Title: Monothiol glutaredoxin-3 (grx3), Schizosaccharomyces pombe

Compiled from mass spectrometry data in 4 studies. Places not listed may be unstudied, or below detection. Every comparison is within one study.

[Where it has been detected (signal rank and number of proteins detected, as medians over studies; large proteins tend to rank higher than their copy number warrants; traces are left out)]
- cultured cells; #1500 of 3000 (2 studies, 680 to 2400)

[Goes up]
- thiamine (5 h, slp1 repression) vs 0 h [fission yeast p41-nmt1:slp1 cells grown in EMM]: quantified only in 5 h thiamine (n=4)

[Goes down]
- phosphate-free medium for 12 h vs before starvation [Schizosaccharomyces pombe whole-cell lysates]: 1.5x
- phosphate-free medium for 24 h vs before starvation [Schizosaccharomyces pombe whole-cell lysates]: 1.5x